Arabidopsis thaliana F26K9_250 – Plant invertase/pectin methylesterase inhibitor superfamily protein

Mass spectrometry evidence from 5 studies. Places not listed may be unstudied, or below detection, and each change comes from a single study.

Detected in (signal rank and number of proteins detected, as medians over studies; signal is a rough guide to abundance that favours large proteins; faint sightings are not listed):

* whole plant: #3000 of 10000 (1 study)
* seed: #2800 of 7800 (1 study)

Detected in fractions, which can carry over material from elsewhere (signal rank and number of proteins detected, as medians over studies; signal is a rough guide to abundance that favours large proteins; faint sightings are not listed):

* inflorescence, nuclei-enriched extract: #330 of 3200 (1 study)
* seed, polysomes: #1600 of 5300 (1 study)

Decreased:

* seeds of Arabidopsis thaliana accession Cvi-0 | imbibed (48 h) vs after-ripened seeds, monosomal fraction | 5x (n=3)
* seeds of Arabidopsis thaliana accession Cvi-0 vs seeds of Arabidopsis thaliana accession Col-0 | Cvi-0 vs Col-0, imbibed seeds, monosomal fraction | 2.9x (n=3)

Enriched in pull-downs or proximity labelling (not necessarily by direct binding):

* anti-GFP pull-downs from nuclear extracts of induced inflorescences of Arabidopsis thaliana pSPL:SPL-GFP pAP1:AP1-GR ap1 cal plants at 9 days after induction vs nuclear extracts of induced inflorescences of Arabidopsis thaliana pSPL:SPL-GFP pAP1:AP1-GR ap1 cal plants at 9 days after induction | SPL-GFP anti-GFP pull-down vs input | 5.7x (n=4)